Saccharomyces cerevisiae COX26 Cytochrome c oxidase subunit 26, mitochondrial [Q2V2P9]

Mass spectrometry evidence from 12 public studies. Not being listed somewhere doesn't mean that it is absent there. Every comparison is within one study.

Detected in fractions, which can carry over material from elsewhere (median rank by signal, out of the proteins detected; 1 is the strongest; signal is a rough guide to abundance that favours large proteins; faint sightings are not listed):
- cultured cells, mitochondria; #170 of 2000 (4 studies, 54 to 400)
- cultured cells, vacuolar membrane; #550 of 2600 (1 study)

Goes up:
- 10 h vs 0 h in sporulation medium [diploid SK1 budding yeast cells]: 2.7x (n=3)
- 2 h glycerol at 37°C vs glucose, wild type [Saccharomyces cerevisiae BY4741 cells]: 5.7x (n=4)

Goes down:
- nitrogen limitation (C/N 50) vs carbon limitation [Saccharomyces cerevisiae chemostat cultures at dilution rate 0.2 per hour]: 1.4x (n=2)
- PMR1 deletion vs wild type [Saccharomyces cerevisiae cells grown on synthetic minimal glucose medium for 24 h]: 1.3x (n=3)
- ubc4 deletion vs wild type [exponentially growing Saccharomyces cerevisiae W303 cells in YEPD medium at 25 °C]: 1.8x (n=3)
- pho81 deletion vs wild type, both under phosphate starvation [Saccharomyces cerevisiae W303-derived yeast cells]: 2.7x (n=3)
- atg13 pho81 double deletion vs wild type, both under phosphate starvation [Saccharomyces cerevisiae W303-derived yeast cells]: 1.7x (n=3)

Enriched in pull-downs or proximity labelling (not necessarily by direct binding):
- intermembrane space APEX vs no APEX, wild type [streptavidin pull-downs of biotinylated proteins from isolated mitochondria of Saccharomyces cerevisiae]: quantified only in WT IMS-APEX (n=4)